Uncharacterized protein F32A5.4 (F32A5.4), Caenorhabditis elegans

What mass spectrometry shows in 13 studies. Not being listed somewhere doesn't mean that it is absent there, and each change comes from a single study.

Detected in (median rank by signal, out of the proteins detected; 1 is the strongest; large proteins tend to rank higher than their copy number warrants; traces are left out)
- L4 larva: no. 550 of 6000 (1 study)
- adult worm: no. 710 of 1900 (1 study)
- dauer larva: no. 1200 of 3100 (1 study)
- whole body: no. 1600 of 5100 (5 studies, 1000 to 3500)
- larva: no. 1400 of 3300 (1 study)
- whole organism: no. 2200 of 4500 (3 studies, 1200 to 2900)
- young adult: no. 3500 of 5400 (1 study)
- whole animal: no. 3700 of 6000 (1 study)

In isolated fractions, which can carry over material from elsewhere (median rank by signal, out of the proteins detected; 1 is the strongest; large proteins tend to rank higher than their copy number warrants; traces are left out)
- L4 larva, mitochondria: no. 590 of 5900 (1 study)

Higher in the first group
- single whole adult Caenorhabditis elegans worms | adult day 10 vs adult day 1 | quantified only in Day 10 (n=10)
- single whole adult Caenorhabditis elegans worms | adult day 10 vs adult day 5 | 4.7-fold (n=10)
- whole Caenorhabditis elegans worms | ufd-3 mutant vs wild type | 1.5-fold (n=3)
- whole adult C. elegans worms | daf-2(e1370) vs wild type, both at day 15 of adulthood | 2.5-fold (n=4)
- whole adult Caenorhabditis elegans worms fed E. coli HT115 | ncl-1 RNAi vs control RNAi at adult day 12 | 1.9-fold (n=5)
- whole adult Caenorhabditis elegans worms fed E. coli HT115 | adult day 12 vs adult day 2, both control RNAi | 4.7-fold (n=5)

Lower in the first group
- whole adult C. elegans worms | day 5 vs day 1 of adulthood, wild type | 1.8-fold (n=4)